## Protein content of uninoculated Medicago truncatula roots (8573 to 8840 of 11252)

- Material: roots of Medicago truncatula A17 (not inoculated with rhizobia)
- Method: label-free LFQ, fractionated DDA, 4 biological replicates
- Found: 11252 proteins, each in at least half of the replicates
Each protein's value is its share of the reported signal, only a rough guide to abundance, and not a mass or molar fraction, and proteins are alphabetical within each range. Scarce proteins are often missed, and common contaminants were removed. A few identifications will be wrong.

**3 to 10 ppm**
Id	Protein id	Name
11406031	G7LAH6	O-fucosyltransferase family protein
11406230	G7JCS4	Polyadenylate-binding protein II
11406323	G7JZJ1	Putative selenoprotein, Rdx type
11406601	G7K6Z2	Glycosyltransferase family 92 protein
11406689	G7J2C2	RNA helicase
11407613	G7K711	Phospholipid-transporting ATPase
11407636	G7IKW1	KRI1-like protein
11408126	G7ITP8	Protein HIRA
11408469	Q1RSH8	Glutathione S-transferase
11408657	G7K1F4	Potassium transporter
11408899	G7IRT5	Double-stranded RNA-binding motif protein
11410178	G7JTQ0	DNA-binding protein, putative
11410873	G7KD97	DUF3133 family protein
11410946	G7JXQ1	Dicarboxylate carrier protein
11410947	G7JXR7	Dihydrofolate reductase-like protein
11411566	G7I5A9	Protein DETOXIFICATION
11411948	G7K6C4	Putative thylakoid soluble phosphoprotein TSP9
11412416	G7IHH7	Protein phosphatase 1 regulatory subunit SDS22
11414265	G7I5W9	Mediator of RNA polymerase II transcription subunit 11
11414701	G7JMU6	Putative aminoacyltransferase, E1 ubiquitin-activating enzyme
11415179	G7I312	Cytosolic 5-nucleotidase III, putative
11415996	Q2HWA9	20S proteasome, A and B subunits
11416426	G7J0U4	LRR and NB-ARC domain disease resistance protein
11416521	G7K6Q0	DUF1685 family protein
11416997	G7LJK6	2,3-diketo-5-methylthio-1-phosphopentane phosphatase
11417361	G7IU41	RNA-binding (RRM/RBD/RNP motif) family protein
11417864	G7JGZ8	Germin-like protein
11418557	G7J1G6	NB-ARC domain disease resistance protein
11418639	G7IAX9	PRLI-interacting factor A
11419275	G7JUL0	NBS-LRR type disease resistance protein
11419934	G7K257	Pmr5/Cas1p GDSL/SGNH-like acyl-esterase family protein
11420003	G7IKZ4	Evolutionarily carboxy-terminal region protein
11420985	G7II68	LURP-one-like protein
11421104	G7L177	DEAD-box ATP-dependent RNA helicase
11421579	B7FJQ8	Putative transcription factor C2H2 family
11422441	G7I9W8	Fructan exohydrolase
11423042	G7L7L9	DUF1677 family protein
11424447	G7I4T8	Cyclin-dependent kinase
11425541	G7L8C6	COP1-interacting-like protein
11425747	G7J8B9	Protein phosphatase 2C family protein
11426366	G7JK82	Putative methylsterol monooxygenase
11426482	G7K473	DUF1262 family protein
11427165	G7L4X9	PHD zinc finger protein
11427367	G7K8P7	Putative peptidylprolyl isomerase
11428164	G7J7U0	Putative ribosome-binding factor A, K domain-like, alpha/beta
11428533	G7INV7	CD2 antigen cytoplasmic tail-binding-like protein
11428727	G7L1G2	ARM repeat protein
11428961	G7L5N7	ATP-dependent helicase BRM
11429706	G7J3X6	Channel forming colicins domain-containing protein
11430065	G7KFS5	Benzyl alcohol O-benzoyltransferase
11430189	G7J5H7	CASP-like protein
11430261	G7KK13	Pathogenesis-related thaumatin family protein
11430808	G7J864	Putative ATPase, AAA-type, core, AAA-type ATPase domain-containing protein
11431341	G7L417	CMP-sialic acid transporter, putative
11431622	G7JZ77	18S pre-ribosomal assembly protein gar2-like protein
11431685	G7KJ75	Phospholipase A2 family protein
11431731	G7I5N5	Peptide-N-acetylglucosaminyltransferase
11431765	G7L310	DNA-directed RNA polymerase subunit
11432243	G7KXK9	Serine/threonine-protein phosphatase
11432905	G7KCS1	Ubiquitin-associated/TS-N domain protein, putative
11433242	G7K4E0	GRAS family transcription factor
11434056	G7L8A3	DNA-binding protein, putative
11435419	G7KD02	Polyamine oxidase-like protein
11435648	G7J4W9	Transmembrane protein, putative
11436325	G7JHZ7	Calcineurin-like phosphoesterase superfamily protein
11436819	G7LGG4	Ferrochelatase
11437221	G7KBZ3	Putative E3 SUMO protein ligase
11437326	G7K2A3	2-hydroxyisoflavanone dehydratase
11438224	G7JR36	Chromatin structure-remodeling complex protein BSH
11438453	G7L2L5	Cysteine synthase
11439115	G7IV46	DNA primase
11439466	G7J9L5	EF-hand pair protein
11439840	G7L963	Putative nucleotide-diphospho-sugar transferase
11440002	A0A0C3VZM0	Putative transcription factor Tesmin family
11440553	G7LB64	Embryo defective 3006 protein, putative
11441007	G7KDG0	Putative transcription factor C2H2 family
11443043	G7JA73	DRIM (Down-regulated in metastasis)-like protein
11443465	G7K3S4	12-oxophytodienoate reductase-like protein
11443984	B7FMX0	NADPH:quinone oxidoreductase-like protein
11444052	G7JIT3	Phloem protein
11445619	G7ILX9	Pentatricopeptide (PPR) repeat protein
11445854	G7KVR7	Polygalacturonase inhibitor
11446017	G7JUB8	Core-2/I-branching enzyme
11446346	G7JH96	E2F transcription factor
25479540	A0A072TKZ7	Putative major facilitator, sugar transporter, major facilitator superfamily
25479685	A0A072TKJ1	Heat shock transcription factor B2A
25479856	A0A072TI12	Putative alpha,alpha-trehalose-phosphate synthase (UDP-forming)
25480598	A0A072TFW1	HXXXD-type acyl-transferase family protein
25480916	A0A072TFC5	Thylakoid lumenal 16.5 kDa protein
25481879	A0A072VNQ2	Flowering-promoting factor-like protein
25481889	A0A072VDW8	Putative Lunapark domain-containing protein
25481907	A0A072VDE9	Wall-associated receptor kinase-like protein
25482585	A0A072VGD6	Receptor kinase TMK1-like protein
25483198	A0A072VHS8	Pterin-4-alpha-carbinolamine dehydratase
25483244	A0A072VTI6	Lipoyl synthase, chloroplastic
25484108	A0A072VK57	E3 ubiquitin protein ligase
25484289	A0A072VKK8	Aminocyclopropanecarboxylate oxidase
25484571	A0A072VXY1	Putative chromatin regulator PHD family
25484721	A0A072VYK0	Germin-like protein
25484802	A0A072VYZ6	DUF3595 family protein
25484825	A0A072VNW3	NAC transcription factor-like protein
25485632	A0A072VQY6	Serine/threonine phosphatase family, 2C domain protein
25485710	A0A072VR57	Putative transcription factor interactor and regulator CCHC(Zn) family
25485895	A0A072V558	4-hydroxy-4-methyl-2-oxoglutarate aldolase
25485989	I3SJN2	Shaggy-like kinase dzeta
25488151	A0A072V635	mTERF protein
25488362	A0A072V8J2	Heat shock protein 70 (HSP70)-interacting protein, putative
25488722	I3S1U4	Leguminosin group485 secreted peptide
25489019	A0A072V6Z0	Cytochrome C oxidase assembly protein CtaG/COX11
25489344	A0A072UYV4	Pattern formation protein GNOM protein
25489501	A0A072V9X5	Oxygen-independent coproporphyrinogen III oxidase, putative
25489522	G8A2F7	KDEL-tailed cysteine endopeptidase CEP1
25489528	A0A072V0X0	rRNA processing/ribosome biogenesis protein
25489870	A0A072V2P3	Aspartic proteinase nepenthesin
25489980	A0A072V1F9	Lecithin:cholesterol acyltransferase family protein
25490592	A0A072UX81	Cellulose synthase-like protein
25490743	A0A072UWA4	Putative amino acid transporter, transmembrane domain-containing protein
25491214	A0A072UGK8	Cyclin-dependent kinase
25491237	A0A072URV6	Putative K domain-containing protein
25491431	A0A072UGM1	Dirigent protein
25492172	A0A072UJX8	Fasciclin-like arabinogalactan protein 16
25492494	A0A072UW90	60 kDa inner membrane protein
25492675	A0A072UKS8	Lipid-binding protein
25493152	A0A072UMY7	Tyrosine kinase family protein
25493208	A0A072UZ26	60 kDa inner membrane protein
25493677	A0A072UPU7	Nucleotide-binding protein
25493860	A0A072UQN6	Putative S phase cyclin A-associated protein in the endoplasmic reticulum
25493899	A0A072UQD0	Acyl-CoA-binding domain protein
25493982	A0A072V218	Defective in cullin neddylation protein
25494034	A0A072UQX1	Putative RNA polymerase I specific transcription initiation factor RRN3
25494139	A0A072URG8	Beta-1,3-galactosyltransferase-like protein
25494556	G7KGD4	Zinc finger CCCH domain protein
25495189	A0A072UGI6	Methyl-CpG-binding domain protein
25495529	A0A072U7A7	Cell division cycle-like protein
25495551	G8A0J1	Glycoside hydrolase family 81 protein
25495896	A0A072UII6	Putative nuclear factor related to kappa-B-binding protein
25495985	A0A072U9G9	Heat shock cognate 70 kDa-like protein
25496188	A0A072UA34	Glycosyltransferase
25497153	A0A072UBT9	1-aminocyclopropane-1-carboxylate synthase
25497554	I3T1U0	Methylesterase
25497872	A0A072TY02	Uncharacterized protein
25497892	A0A072U8B1	GDSL-like lipase/acylhydrolase
25498702	A0A072UB99	Putative mitochondrial brown fat uncoupling protein
25499203	A0A072U2E1	Hexosyltransferase
25499334	A0A072U4I3	Serine/threonine protein phosphatase 2A regulatory subunit
25499750	A0A072U677	Strubbelig-receptor family protein
25500436	I3S8G5	Putative nucleotide-binding alpha-beta plait domain-containing protein
25500627	A0A072TP08	IQ calmodulin-binding motif protein
25500909	A0A072TN43	Glycosyltransferase family 90 protein
25500920	A0A072TP05	GDSL-like lipase/acylhydrolase
25501236	A0A072U0Y8	PPR containing plant-like protein
25501434	A0A072TTF8	Chaperone DnaJ-domain protein
25501668	A0A072TUH3	Prolyl oligopeptidase family protein
25501770	A0A072TTV4	Amidase C869.01-like protein, putative
25501829	A0A072TV45	E3 ubiquitin-protein ligase RGLG2-like protein
25502558	A0A072TPZ6	Lysine-specific histone demethylase-like protein
25502572	A0A072TRX3	Diacylglycerol kinase
25502745	J7FDE7	Putative major facilitator superfamily domain-containing protein
25502797	A0A072TR20	Receptor-like kinase plant
A0A072TG74	A0A072TG74	Ribonucleoside-diphosphate reductase small chain
A0A072TGW7	A0A072TGW7	Receptor-like serine/threonine-protein kinase
A0A072TJX6	A0A072TJX6	Glycosyltransferase family 90 protein
A0A072TL09	A0A072TL09	Plant acid phosphatase
A0A072TQR8	A0A072TQR8	Receptor-like kinase
A0A072TS64	A0A072TS64	Membrane protein, putative
A0A072TT39	A0A072TT39	Exostosin-like protein
A0A072TVU9	A0A072TVU9	Histidine kinase-, DNA gyrase B, putative
A0A072TZ01	A0A072TZ01	ABIL1-like protein
A0A072U0A1	A0A072U0A1	Cytochrome P450 family protein
A0A072U3D5	A0A072U3D5	Transcription factor bHLH122-like protein
A0A072U3W8	A0A072U3W8	Substrate carrier family protein
A0A072U419	A0A072U419	Endoplasmic reticulum metallopeptidase-like protein
A0A072U797	A0A072U797	PCF11P-related protein
A0A072UCJ0	A0A072UCJ0	Glycosyl hydrolase family 43 protein
A0A072UDA9	A0A072UDA9	Alpha/beta hydrolase family protein
A0A072UFW5	A0A072UFW5	LA-related protein 6 LA RNA-binding domain protein, putative
A0A072UHX6	A0A072UHX6	Aminoalcoholphosphotransferase
A0A072UL37	A0A072UL37	RBR-type E3 ubiquitin transferase
A0A072UMC4	A0A072UMC4	RING/U-box protein
A0A072UNY6	A0A072UNY6	Stress up-regulated Nod 19 protein
A0A072URE8	A0A072URE8	Arginine N-methyltransferase
A0A072US28	A0A072US28	RING-finger ubiquitin ligase
A0A072UW64	A0A072UW64	Peptide methionine sulfoxide reductase family protein
A0A072V020	A0A072V020	Uncharacterized protein
A0A072V0L9	A0A072V0L9	DnaJ domain protein
A0A072V380	A0A072V380	TRF2/HOY1 PH-like domain-containing protein
A0A072VAZ6	A0A072VAZ6	Protein translocase subunit SecA
A0A072VD86	A0A072VD86	DUF581 family protein
A0A072VDL9	A0A072VDL9	Mannose-binding lectin superfamily protein
A0A072VE55	A0A072VE55	Sulfite exporter TauE/SafE family protein
A0A072VFF0	A0A072VFF0	Putative CRAL-TRIO lipid binding domain, CRAL/TRIO domain-containing protein
A0A072VH88	A0A072VH88	Haloacid dehalogenase superfamily protein
A0A072VHS7	A0A072VHS7	DNA replication complex GINS protein PSF1
A0A072VKM0	A0A072VKM0	LRR receptor-like kinase
A0A072VLQ0	A0A072VLQ0	E3 ubiquitin-protein ligase XBAT35, putative
A0A072VMV8	A0A072VMV8	Lysine ketoglutarate reductase trans-splicing-like protein
A0A072VNX2	A0A072VNX2	DUF4050 family protein
A0A072VQ86	A0A072VQ86	Photosystem I reaction center subunit X psaK
A0A072VRM2	A0A072VRM2	Putative transcription factor WD40-like family
A9YVC3	A9YVC3	3-hydroxy-3-methylglutaryl coenzyme A reductase
ARGAH	G7JFU5	Arginase, mitochondrial
B7FH99	B7FH99	Putative transcription factor Hap3/NF-YB family
DELLA2	A0A396GMX6	DELLA protein 2
G7IE16	G7IE16	Cysteine-rich receptor-kinase-like protein
G7IFN5	G7IFN5	E3 ubiquitin-protein ligase RF298-like protein, putative
G7IGS9	G7IGS9	Cleavage stimulation factor 50 kDa subunit
G7ISS5	G7ISS5	Protein-serine/threonine kinase
G7IYL6	G7IYL6	Bacterial trigger factor protein
G7J0L7	G7J0L7	Amidohydrolase YtcJ-like protein, putative
G7J5Q5	G7J5Q5	Peptide/nitrate transporter
G7J7G6	G7J7G6	ABIL1-like protein
G7J930	G7J930	NAC transcription factor-like protein
G7J9U5	G7J9U5	Phospholipase D Y
G7JA56	G7JA56	RNA-binding KH domain protein
G7JAW3	G7JAW3	Endonuclease or glycosyl hydrolase
G7JDD5	G7JDD5	RNA 2-phosphotransferase, Tpt1/KptA family protein
G7JED6	G7JED6	Autophagy 18 (ATG18) protein B, related protein
G7JSV4	G7JSV4	Putative chromatin regulator PHD family
G7K2E3	G7K2E3	Putative 5-nucleotidase
G7KDD0	G7KDD0	LRR receptor-like kinase
G7KH96	G7KH96	Tyrosine specific protein phosphatase family protein
G7KNI1	G7KNI1	Putative rRNA-processing protein Fcf1/Utp23
G7KRP6	G7KRP6	Haloacid dehalogenase-like hydrolase family protein
G7KW04	G7KW04	Alpha-soluble NSF attachment protein
G7L053	G7L053	Amino-terminal domain cyclin
G7L8V7	G7L8V7	Kinetochore Nuf2-like protein
G7LI40	G7LI40	CAZy family GT29 glycosyltransferase
G7LIR3	G7LIR3	Alpha/beta-hydrolase superfamily protein
G7LIX1	G7LIX1	Isoamylase-type starch debranching enzyme
G8A2H3	G8A2H3	DNA-(apurinic or apyrimidinic site) lyase
I3SQA1	I3SQA1	DNA replication complex GINS protein SLD5
MTR_0042s0190	A0A072TJP6	Benzyl alcohol O-benzoyltransferase
MTR_0082s0160	A0A072TI35	Cytochrome c oxidase subunit 3
MTR_0175s0030	A0A072TGI2	Telomerase activating protein Est1
MTR_1g015010	G7I8Y3	G-protein coupled receptor, putative
MTR_1g021638	A0A072VPL5	Putative Gnk2-like domain-containing protein
MTR_1g022960	G7I5C2	Nucleotide-binding protein
MTR_1g035260	G7IA40	Putative S-adenosyl-L-methionine-dependent methyltransferase
MTR_1g075480	A0A072VMT9	Putative tetratricopeptide-like helical domain-containing protein
MTR_1g088170	G7IEL2	Sucrose synthase
MTR_1g103810	A0A072W0T5	Photosystem II Pbs27 protein
MTR_1g110670	G7IDA5	Monoglyceride lipase, putative
MTR_1g442830	A0A072VSL5	Nop14 nucleolar-like protein
MTR_2g045280	G7IQF5	Cytidine/deoxycytidylate deaminase family protein
MTR_2g055320	A0A072V7G6	2-aminoethanethiol dioxygenase-like protein
MTR_3g072870	G7J3K3	Auxin influx transporter
MTR_3g463060	A0A072UWJ2	Cytochrome P450 family-dependent fatty acid hydroxylase
MTR_3g465910	A0A072UYC2	HXXXD-type acyl-transferase family protein
MTR_4g045973	A0A072UKH9	Diacylglycerol kinase
MTR_4g056420	A0A072UJM0	Eukaryotic aspartyl protease family protein
MTR_4g082883	A0A072UM07	Uncharacterized protein
MTR_4g108260	G7JQX4	Aldose 1-epimerase
MTR_4g109270	A0A072V1J3	F-box protein interaction domain protein
MTR_4g114140	G7JCW1	Core-2/I-branching enzyme
MTR_5g007970	G7K6J3	2-(3-amino-3-carboxypropyl)histidine synthase subunit 1
MTR_5g037080	G7K6Z9	MYB-like transcription factor family protein
MTR_5g088720	G7KCR7	Putative aminoacyltransferase, E1 ubiquitin-activating enzyme
MTR_6g083010	A0A072UD47	Wall-associated receptor kinase galacturonan-binding protein
MTR_7g111520	G7KWE6	D111/G-patch domain protein
MTR_8g005270	G7LAM6	Mannan endo-1,4-beta-mannosidase-like protein
MTR_8g020200	C6ZKI2	ELF4-like protein
MTR_8g032030	G7LBU2	Short-chain dehydrogenase/reductase
MTR_8g067420	G7LHS2	tRNA-dihydrouridine synthase
MTR_8g099320	A0A072TVJ0	Putative amino acid transporter, transmembrane domain-containing protein
MTR_8g102020	G7LJM9	Charged multivesicular body protein
MTR_8g446850	A0A072TP85	UDP-glcnac-adolichol phosphate glcnac-1-P-transferase
PIN1	Q8GV76	Auxin efflux carrier component
Q2HRF3	Q2HRF3	Elongation defective 1 protein/ELD1 protein